# Homo sapiens NSMCE1, Non-structural maintenance of chromosomes element 1 homolog

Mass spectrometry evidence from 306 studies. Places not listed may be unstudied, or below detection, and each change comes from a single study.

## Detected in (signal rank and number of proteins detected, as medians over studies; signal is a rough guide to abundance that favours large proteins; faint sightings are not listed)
germinal vesicle oocytes | rank 1600 of 6000 (1 study)
2-cell embryo | rank 1900 of 6100 (1 study)
hESC-derived organoids | rank 2100 of 7200 (1 study)
IMR-90 cells | rank 2200 of 7500 (1 study)
cancer cell lines | rank 2500 of 7300 (1 study)
SEM cells | rank 2700 of 8100 (1 study)
TEX cells | rank 2500 of 6800 (1 study)
Flp-In T-REx 293 cells | rank 2900 of 8300 (1 study)
Merkel cell carcinoma xenograft tumor (Homo sapiens with Mus musculus) | rank 3300 of 11000 (1 study)
prostate tumor orthograft (Homo sapiens with Mus musculus) | rank 1700 of 2700 (1 study)
CD4+ T cells | rank 2900 of 7700 (1 study)
MEG-01 cells | rank 2900 of 7400 (1 study)
myocardium | rank 2700 of 6000 (1 study)
A549 cells (Homo sapiens with Influenza B virus) | rank 2500 of 5300 (1 study)
PSN1 cells | rank 3300 of 8900 (1 study)
OV81.2 cells | rank 3000 of 7200 (1 study)
OV231 cells | rank 3000 of 7200 (1 study)
neutrophils | rank 2000 of 2900 (1 study)
SUM159PT cells | rank 3000 of 6800 (2 studies, 2200 to 3900)
A549 cells (Homo sapiens with Human adenovirus C serotype 5) | rank 2800 of 5600 (1 study)
peripheral blood mononuclear cells | rank 2800 of 5500 (2 studies, 1700 to 3900)
adrenal gland | rank 3100 of 6300 (1 study)
TIG-3 cells | rank 3200 of 6700 (1 study)
BeWo b30 cells | rank 2300 of 3300 (1 study)
Flp-In 293 cells | rank 3500 of 7700 (1 study)
CD34+ hematopoietic stem/progenitor cells | rank 3300 of 7000 (1 study)
HAP1 cells | rank 3400 of 7200 (8 studies, middle half 3000 to 3800)
HEK293T cells | rank 3400 of 7100 (18 studies, middle half 2700 to 4000)
MOLT-4 cells | rank 3000 of 5600 (2 studies, 2800 to 3200)
T2 cells | rank 2800 of 4700 (1 study)
A549-ACE2 cells | rank 3200 of 6300 (1 study)
KM12L4a cells | rank 3100 of 5600 (1 study)
embryoid bodies | rank 4100 of 9500 (1 study)
prostate cancer cells | rank 4100 of 9600 (1 study)
Kasumi-1 cells | rank 2800 of 4500 (1 study)
SNU-C5 cells (Homo sapiens with Escherichia coli) | rank 4000 of 9100 (1 study)
LM2 cells | rank 3600 of 7400 (1 study)
DLD-1 cells | rank 3700 of 7800 (4 studies, 1700 to 4500)
Jurkat cells | rank 3500 of 6800 (9 studies, middle half 3100 to 4100)
ChiPS4 cells | rank 2600 of 3900 (1 study)
SNU-C5 cells | rank 3800 of 8000 (1 study)
MIA PaCa-2 cells | rank 3300 of 6100 (3 studies, 3300 to 3600)
PEO1 cells | rank 3400 of 6300 (1 study)
mobilized peripheral blood CD34+ cells | rank 3900 of 8300 (1 study)
EA.hy926 cells | rank 3800 of 7900 (2 studies, 3400 to 4200)
KYSE-270 cells | rank 3900 of 8300 (1 study)
T-REx-293 cells | rank 4100 of 8900 (1 study)
SK-N-SH cells (Homo sapiens with Severe acute respiratory syndrome coronavirus 2) | rank 3000 of 4600 (1 study)
stem cell-derived islets | rank 3000 of 4700 (1 study)
SD-1 cells | rank 3300 of 5700 (1 study)
induced pluripotent stem cells | rank 3900 of 7900 (7 studies, 2700 to 5100)
NT2-D1 cells | rank 3100 of 5000 (1 study)
Ramos cells | rank 3600 of 6600 (3 studies, 3100 to 4700)
A549-hACE2 cells | rank 3600 of 6700 (1 study)
A549-hACE2 cells (Homo sapiens with Severe acute respiratory syndrome coronavirus 2) | rank 3600 of 6700 (1 study)
A549-ACE2 cells (Homo sapiens with Severe acute respiratory syndrome coronavirus 2) | rank 3500 of 6300 (1 study)
leukemic stem/progenitor cells | rank 3900 of 7800 (1 study)
lymphoma cell lines | rank 4200 of 9100 (1 study)
U1 cells (Homo sapiens with Human immunodeficiency virus 1) | rank 3600 of 6400 (1 study)
DAOY cells | rank 3700 of 7000 (1 study)
Ishikawa cells | rank 3700 of 6800 (1 study)
SK-MEL-28 cells | rank 4700 of 11000 (1 study)
pluripotent stem cells | rank 3400 of 5600 (1 study)
HCT116 cells | rank 3800 of 7200 (13 studies, middle half 3200 to 4000)
N/TERT-1 keratinocytes | rank 3800 of 6900 (1 study)
JeKo-1 cells | rank 3400 of 5500 (1 study)
HT-29 cells | rank 4200 of 8300 (4 studies, 2900 to 5500)
RS4;11 cells | rank 3500 of 5800 (1 study)
CD4+ CAR-T cells | rank 3300 of 5100 (1 study)
HEK293 cells | rank 3900 of 7400 (20 studies, middle half 3800 to 4400)
SW480 cells | rank 3800 of 6900 (7 studies, 2600 to 5200)
iPSC-derived midbrain progenitor cells | rank 3700 of 6700 (1 study)
LPS141 cells | rank 3700 of 6600 (1 study)
HT-1080 cells | rank 4200 of 8500 (2 studies, 3200 to 5300)
Calu-3 cells | rank 4000 of 7400 (1 study)
urothelial cells (Homo sapiens with BK polyomavirus) | rank 4000 of 7500 (1 study)
Ewing sarcoma cells | rank 3900 of 7300 (1 study)
HLE-B3 cells | rank 3100 of 4600 (1 study)
trophectoderm-like cells | rank 4300 of 8600 (1 study)
22Rv1 cells | rank 3600 of 6100 (2 studies, 3400 to 3900)
left atrium | rank 3400 of 5300 (1 study)
blastocyst | rank 3500 of 5800 (1 study)
LNCaP AI cells | rank 3800 of 6700 (1 study)
RC-K8 cells | rank 4100 of 7800 (1 study)
HMy2.C1R cells | rank 4100 of 7700 (1 study)
neural progenitor cells | rank 4100 of 7500 (2 studies, 3200 to 4900)
H460 cells | rank 3800 of 6500 (1 study)
cervical squamous cell carcinoma cells | rank 3800 of 6300 (1 study)
H441 cells | rank 4100 of 7700 (2 studies, 3900 to 4300)
iPSC-derived neuronal cells | rank 4100 of 7600 (1 study)
CD8+ CAR-T cells | rank 3800 of 6400 (1 study)
Calu-3 cells (Homo sapiens with Severe acute respiratory syndrome coronavirus 2) | rank 4100 of 7400 (1 study)
U937 cells | rank 3900 of 6800 (2 studies, 3100 to 4700)
stem cell-derived cerebral organoids | rank 3600 of 5600 (1 study)
A549 cells (Homo sapiens with Influenza A virus) | rank 4400 of 8600 (3 studies, 2800 to 4600)
iPSC-derived neurons | rank 4300 of 8100 (3 studies, 3700 to 5200)
HMC3 cells | rank 4300 of 8100 (2 studies, 3300 to 5400)
T cells | rank 3500 of 5400 (1 study)
NALM-6 cells | rank 4300 of 8100 (1 study)
HL-60 cells | rank 3600 of 5600 (2 studies, 3500 to 3700)
SET-2 cells | rank 3700 of 5900 (1 study)
MCF-7 cells | rank 4300 of 8000 (7 studies, 4200 to 5600)
RD cells | rank 4300 of 7700 (2 studies, 3500 to 5200)
glioblastoma cells | rank 4600 of 8700 (2 studies, 3900 to 5300)
iPSC-derived cardiomyocytes | rank 4600 of 8600 (2 studies, 3900 to 5300)
LP-1 cells | rank 4500 of 8100 (1 study)
KM12 cells | rank 4100 of 6700 (1 study)
A549 cells | rank 4300 of 7300 (15 studies, middle half 3800 to 4600)
A549 cells (Homo sapiens with Simian adenovirus Y25 with Severe acute respiratory syndrome coronavirus 2) | rank 4000 of 6400 (1 study)
A375 cells | rank 4500 of 8000 (4 studies, 4100 to 4700)
Hs 578T cells | rank 3800 of 5800 (1 study)
Caco-2 cells | rank 4300 of 7400 (1 study)
LM3 cells | rank 3600 of 5300 (1 study)
QBI-293 cells | rank 4200 of 7000 (1 study)
RKO cells | rank 4300 of 7300 (3 studies, 2800 to 5200)
SW1463 cells | rank 4700 of 8600 (1 study)
Panc 10.05 cells | rank 3800 of 5500 (1 study)
HEL92.1.7 cells | rank 3900 of 5800 (1 study)
OVCAR-8 cells | rank 4000 of 6000 (1 study)
hTERT RPE-1 cells | rank 4500 of 7800 (2 studies, 4300 to 4800)
A673 cells | rank 4100 of 6300 (1 study)
LS1034 cells | rank 4500 of 7900 (1 study)
SH-SY5Y cells | rank 4600 of 8000 (10 studies, middle half 4200 to 4800)
OPM-2 cells | rank 4600 of 8100 (1 study)
skin fibroblasts | rank 4400 of 7300 (2 studies, 3900 to 4900)
KM12SM cells | rank 4200 of 6700 (1 study)
HaCaT cells | rank 4700 of 8400 (3 studies, 3900 to 5500)
Caco-2 cells (Homo sapiens with Severe acute respiratory syndrome coronavirus 2) | rank 4400 of 7400 (1 study)
U2OS cells | rank 4600 of 7800 (6 studies, 2500 to 5900)
embryonic stem cells | rank 4700 of 8100 (4 studies, 4500 to 5700)
SU.86.86 cells | rank 4600 of 7900 (1 study)
K562 cells | rank 4400 of 7100 (9 studies, middle half 4100 to 4500)
OVCAR-3 cells | rank 4900 of 8700 (2 studies, 3700 to 6000)
MCF10A cells | rank 4500 of 7400 (3 studies, 4400 to 5000)
T47D cells | rank 4000 of 5900 (1 study)
MDA-MB-231 cells | rank 5100 of 9300 (4 studies, 1600 to 6200)
HepG2 cells | rank 4700 of 8000 (10 studies, middle half 4300 to 5100)
MRC-5 cells (Homo sapiens with Simian adenovirus Y25 with Severe acute respiratory syndrome coronavirus 2) | rank 4100 of 5900 (1 study)
OCI-Ly1 cells | rank 4700 of 7900 (1 study)
renal proximal tubular epithelial cells (Homo sapiens with BK polyomavirus) | rank 4600 of 7500 (1 study)
BE(2)-C cells | rank 4600 of 7400 (1 study)
ARPE-19 cells | rank 4800 of 8300 (1 study)
colon cancer cells | rank 4200 of 6100 (1 study)
SKM-1 cells | rank 4100 of 6000 (1 study)
renal proximal tubular epithelial cells | rank 4700 of 7500 (1 study)
iPSC-derived cardiac cells | rank 4500 of 6800 (1 study)
BT-549 cells | rank 4700 of 7500 (1 study)
MV4-11 cells | rank 4900 of 8400 (2 studies, 4700 to 5200)
HUVEC | rank 4700 of 7700 (2 studies, 3800 to 5700)
LS174T cells | rank 4200 of 6000 (1 study)
SW620 cells | rank 4500 of 6800 (3 studies, 4200 to 4700)
PC-3 cells | rank 4700 of 7600 (3 studies, 4400 to 6100)
MEL202 R625G-DEG cells | rank 4800 of 7900 (1 study)
1BR3-hTERT cells | rank 4700 of 7400 (1 study)
fibroblasts | rank 4800 of 7600 (1 study)
EBC-1 cells | rank 4600 of 7100 (1 study)
kidney tubular epithelial cells | rank 5200 of 9200 (1 study)
NCI-H2030 cells | rank 4300 of 6200 (1 study)
WM239A cells | rank 4600 of 7100 (1 study)
fibroblasts (Homo sapiens with Human betaherpesvirus 5) | rank 4500 of 6900 (1 study)
urothelial cells | rank 4700 of 7500 (1 study)
fibroblasts (Homo sapiens with human cytomegalovirus) | rank 4500 of 6600 (1 study)
HFFF-TERT fibroblasts (Homo sapiens with human cytomegalovirus) | rank 4700 of 7300 (1 study)
A2780 cells | rank 4800 of 7600 (2 studies, 4600 to 4900)
lentoid bodies | rank 5200 of 8700 (1 study)
proximal tubular epithelial cells | rank 4400 of 6400 (1 study)
medulloblastoma | rank 4700 of 7200 (1 study)
skin tumor | rank 4500 of 6500 (1 study)
LNCaP cells | rank 5200 of 8800 (1 study)
HEK293 Flp-In cells | rank 5100 of 8400 (1 study)
HaCaT cells (Homo sapiens with Human alphaherpesvirus 1) | rank 4500 of 6600 (1 study)
OECM-1 cells | rank 4600 of 6700 (1 study)
JJN-3 cells | rank 5200 of 8400 (1 study)
MM.1S cells | rank 4600 of 6800 (3 studies, 4000 to 4800)
D283 Med cells | rank 5500 of 9600 (1 study)
iPSC-derived endothelial cells | rank 4600 of 6700 (1 study)
1321N1 cells | rank 5900 of 11000 (1 study)
retinal pigment epithelium | rank 4800 of 7100 (1 study)
A431 cells | rank 5100 of 8000 (2 studies, 4700 to 5500)
gastric cancer cell lines | rank 4900 of 7500 (1 study)
PANC-1 cells | rank 5200 of 8200 (2 studies, 5100 to 5200)
SK-N-BE(2) cells | rank 5000 of 7600 (1 study)
liver | rank 4900 of 7500 (2 studies, 4600 to 5200)
COR-L24 cells | rank 5300 of 8500 (1 study)
MCF7 and T47D cells | rank 4900 of 7400 (1 study)
NCI-H1568 cells | rank 4900 of 7200 (1 study)
MFM223 and MDA-MB-231 cells | rank 4900 of 6900 (1 study)
293T cells (Homo sapiens with Severe acute respiratory syndrome coronavirus 2) | rank 5100 of 7600 (1 study)
NCI-H929 cells | rank 5400 of 8500 (1 study)
293T cells | rank 5100 of 7600 (1 study)
T-ALL cells | rank 5100 of 7500 (1 study)
iPSC-derived astrocytes (Homo sapiens with JC polyomavirus) | rank 5200 of 7600 (1 study)
lung | rank 5900 of 9800 (2 studies, 5800 to 6000)
cultured cancer cells | rank 5600 of 8300 (1 study)
MDA-MB-468 cells | rank 6400 of 11000 (1 study)
TT cells | rank 5500 of 8100 (1 study)
NCI-H660 cells | rank 6000 of 9500 (1 study)
MAST109 cells | rank 5900 of 8700 (1 study)
Mast97 cells | rank 6000 of 8700 (1 study)
foreskin fibroblasts | rank 6200 of 9000 (1 study)
iPSC-derived dopaminergic neurons | rank 6100 of 8800 (1 study)
colorectal tumor | rank 6500 of 10000 (1 study)
LS180 cells | rank 7200 of 11000 (1 study)

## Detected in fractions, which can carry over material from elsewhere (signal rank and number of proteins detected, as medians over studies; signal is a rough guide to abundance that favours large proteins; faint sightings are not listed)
IMR-90 cells, soluble fraction | rank 2000 of 7100 (1 study)

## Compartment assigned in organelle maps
nucleus | NCI-H727 cells, Flp-In 293 cells, HEK293 cells

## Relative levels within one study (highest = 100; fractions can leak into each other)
KYSE-270 cells 100, SU.86.86 cells 61, COR-L24 cells 41, TT cells 37
induced pluripotent stem cells 100, HUVEC 55, iPSC-derived endothelial cells 28
fractions of neural stem cells: nucleus 100, whole 30, cytosol 28
fractions of HEK293T cells: SEC61b-positive ER membrane vesicles 100, whole 82, microsomes 55

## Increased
human induced pluripotent stem cells 201B7 vs human dermal fibroblasts HDF1388 in culture | iPSC 201B7 vs parental dermal fibroblasts | 3.9× (n=3)
human Ff-I01 iPSCs differentiated into hepatocyte-like cells in 2D culture | day 7 of differentiation vs day 0 iPSCs | 1.4× (n=3)
human K029A melanoma cells | chronic BRAF-inhibitor resistant vs parental, both DMSO-treated | 1.7× (n=3)
early-stage non-small cell lung cancer tumours | large cell neuroendocrine carcinoma vs adenocarcinoma | 1.4× (n=10)
human NCI-H1944 lung adenocarcinoma cells | IFN-γ (48 h) vs no IFN-γ, both with negative control siRNA | 1.3× (n=3)
human induced pluripotent stem cell-derived retinal pigment epithelium monolayers | 48 h after enzymatic dissociation vs undissociated monolayer | 1.4× (n=3)

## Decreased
primary B cells isolated from human peripheral blood and cultured | EBV infection (2 days) vs uninfected | 2.1× (n=3)
primary B cells isolated from human peripheral blood and cultured | EBV infection (4 days) vs uninfected | 2.5× (n=3)
primary B cells isolated from human peripheral blood and cultured | EBV infection (7 days) vs uninfected | 2.1× (n=3)
primary B cells isolated from human peripheral blood and cultured | EBV infection (14 days) vs uninfected | 1.8× (n=3)
primary B cells isolated from human peripheral blood and cultured | EBV infection (28 days) vs uninfected | 1.8× (n=3)
cultured human cells | STM METTL3 inhibitor vs DMSO | 1.3× (n=4)
human HCC827 lung adenocarcinoma cells | gefitinib-resistant HCC827/GR vs parental HCC827 | 6.2× (n=3)
human HCCLM3 hepatocellular carcinoma cells | TGFB1 (10 ng/mL, 48 h) vs untreated | quantified only in untreated (n=3)
human hiPSC-derived Ngn2-induced neurons vs human hiPSCs | Ngn2-induced neurons (18 days) vs hiPSCs | 2.8× (n=2)
human iPSC-derived cardiomyocytes | day 60 vs day 5 of maturation, cTnC D65A mutant | 11× (n=3)
human iPSC-derived endothelial cells vs human induced pluripotent stem cells | iPSC-derived endothelial cells (day 21) vs undifferentiated iPSCs | 3.4× (n=3)
human induced pluripotent stem cells differentiated into keratinocytes in culture | day 17 of differentiation vs day 0 | 1.9× (n=5)
human KOLF2.1J iPSCs differentiated into neurons in culture | day 7 of neuronal differentiation vs undifferentiated iPSCs | 1.7× (n=5)
human KOLF2.1J iPSCs differentiated into neurons in culture | day 10 of neuronal differentiation vs undifferentiated iPSCs | 2.7× (n=5)
human KOLF2.1J iPSCs differentiated into neurons in culture | day 14 of neuronal differentiation vs undifferentiated iPSCs | 2.8× (n=5)
human Ff-I01 iPSCs differentiated into hepatocyte-like cells in 2D culture | day 13 of differentiation vs day 0 iPSCs | 1.9× (n=3)
human Ff-I01 iPSCs differentiated into hepatocyte-like cells in 2D culture | day 17 of differentiation vs day 0 iPSCs | 2.9× (n=2)
human Ff-I01 iPSCs differentiated into hepatocyte-like cells in 2D culture | day 21 of differentiation vs day 0 iPSCs | 3.4× (n=3)
human jejunal enteroids derived from adult stem cells | basal-out suspension culture vs Matrigel culture, both in differentiation medium for 6 days | 7.1× (n=4)
human jejunal enteroids derived from adult stem cells | apical-out suspension culture vs Matrigel culture, both in differentiation medium for 6 days | quantified only in Matrigel enteroids (n=4)
human LNCaP cells grown in charcoal-stripped serum medium | 10 nM R1881 vs ethanol vehicle | 1.6× (n=3)
human MCF7 breast cancer cells | tamoxifen-resistant (TAMR) vs parental, both serum-starved and unstimulated | 1.6× (n=3)
human MDA-MB-231 breast cancer cells | palbociclib (7 days) vs DMSO, in serum-containing medium | 2.2× (n=2)
human MDA-MB-231 breast cancer cells | palbociclib (7 days) vs DMSO, serum-free medium for the last 24 h | 2.2× (n=3)
human OE33 oesophageal adenocarcinoma cells | radioresistant OE33R vs parental radiosensitive OE33P | 1.8× (n=4)
human PANC-1 pancreatic cancer cells | RMC-7977 (168 h) vs DMSO | 1.7× (n=3)
pancreatic cells differentiated in vitro from human embryonic stem cell line HUES8 | day 59 duct-like organoids vs day 13 pancreatic progenitors | 1.8× (n=3)
human ReNcell neural stem cells differentiated into neurons | day 3 vs day 0 of neuronal induction, 2D culture | 1.6× (n=2)
human ReNcell neural stem cells differentiated into neurons | day 8 vs day 0 of neuronal induction, 2D culture | 1.6× (n=2)
human ReNcell neural stem cells differentiated into neurons | day 18 vs day 0 of neuronal induction, 2D culture | 1.7× (n=2)
human ReNcell neural stem cells differentiated into neurons | day 3 vs day 0 of neuronal induction, 3D culture | 1.3× (n=2)
human RPE1 cells arrested in G1 with palbociclib | palbociclib alone (enlarged) vs palbociclib plus Torin1 for 6 days | 1.6× (n=3)
in vitro differentiated human SGBS adipocytes | 10 µM TCBPS vs DMSO (8 days) | 1.5× (n=4)
human SH-SY5Y neuroblastoma cells | differentiation for 10 days vs undifferentiated, wild type | 2× (n=3)
PMA-differentiated human THP-1 macrophages vs human THP-1 cells | PMA-differentiated M0 macrophages vs undifferentiated THP-1 monocytes | 2.2× (n=3)

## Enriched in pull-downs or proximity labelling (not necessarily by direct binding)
anti-GFP pull-downs from human HEK293 cells | GFP-NRBP1 pull-down vs wild-type cells (no GFP), both treated with 0.5 M sorbitol for 30 min | 2.2× (n=5, technical repeats)
Ni-NTA pull-downs of RNF4-TULIP2 constructs from human U2OS cells | RNF4-TULIP2 pull-down vs RNF4-TULIP2-ΔGG pull-down | quantified only in RNF4-TULIP2 (n=2)
immunoprecipitates from human U2OS cells | anti-SUMO2/3 IP vs control IgG IP, in wild-type cells | quantified only in WT SUMO2/3 IP (n=3)
immunoprecipitates from human U2OS cells | anti-SUMO2/3 IP vs control IgG IP, in SENP3 knockout cells | quantified only in KO SUMO2/3 IP (n=3)

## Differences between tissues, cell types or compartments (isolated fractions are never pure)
Homo sapiens CD4+ T cells | nucleus vs cytosol, resting cells | 5.3× higher (n=3)
Homo sapiens foreskin fibroblasts | nuclear vs cytoplasmic fraction, mock-infected | 5.7× higher (n=3)
human HEK293T cells expressing cleavable epitope-tagged SEC61b | microsomes vs cell lysate | 1.6× lower (n=3)
Homo sapiens | HUVECs vs iPSCs | 1.8× lower (n=3)
human neural stem cells | nucleus vs whole cell input | 3.4× higher (n=4)
human neural stem cells | nucleus vs cytosol | 3.5× higher (n=4)
Homo sapiens | whole adipose tissue vs stromal vascular fraction | 9.6× higher (n=7)

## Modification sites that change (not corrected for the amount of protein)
S251 phosphorylation (Q8WV22): human PANC-1 pancreatic carcinoma cells | vvDD-IL2 vaccinia virus infection vs mock | 1.3× lower (n=4)
S251 phosphorylation (Q8WV22): human pancreatic ductal adenocarcinoma cells | copanlisib plus subasumstat (24 h) vs vehicle control (24 h) | 2× lower (n=3)